== PE 20:5_18:1 ==

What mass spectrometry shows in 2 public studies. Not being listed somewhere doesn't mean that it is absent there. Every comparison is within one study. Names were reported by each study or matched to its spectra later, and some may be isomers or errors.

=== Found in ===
- liver (Macaca fascicularis)  1 study
- blood serum (Macaca fascicularis)  1 study
- hepatic portal vein serum (Macaca fascicularis)  1 study
- CD8+ T cells (Mus musculus)  1 study

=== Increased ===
- phosphoethanolamine (1 day) vs control medium [activated OT-I CD8+ T cells from mice expanded in culture]: 1.9x (n=5)
- phosphoethanolamine (3 days) vs control medium [activated OT-I CD8+ T cells from mice expanded in culture]: 2x (n=5)
- phosphoethanolamine (5 days) vs control medium [activated OT-I CD8+ T cells from mice expanded in culture]: 1.8x (n=5)